# DENR Density-regulated protein in Equus caballus

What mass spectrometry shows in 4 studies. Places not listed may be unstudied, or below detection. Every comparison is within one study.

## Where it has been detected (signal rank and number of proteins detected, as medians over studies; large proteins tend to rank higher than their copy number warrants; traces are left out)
- myofibroblasts [no. 920 of 3200 (1 study)]
- superficial digital flexor tendon [no. 1500 of 4600 (1 study)]
- left ventricle [no. 1700 of 4500 (1 study)]
- common digital extensor tendon [no. 1600 of 3800 (1 study)]
- right atrium [no. 1800 of 4800 (1 study)]
- deep digital flexor tendon [no. 1600 of 3900 (1 study)]
- endometrium [no. 1200 of 2000 (1 study)]
- left atrium [no. 1800 of 4500 (1 study)]
- right ventricle [no. 1900 of 4600 (1 study)]